APZ42_028324 Glutamate--cysteine ligase, Daphnia magna

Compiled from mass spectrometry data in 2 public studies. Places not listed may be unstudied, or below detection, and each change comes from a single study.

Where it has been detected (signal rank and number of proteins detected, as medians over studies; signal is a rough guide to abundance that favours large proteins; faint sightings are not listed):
gut — rank 300 of 5000 (1 study)
whole body — rank 730 of 4400 (1 study)
whole organism — rank 580 of 2300 (1 study)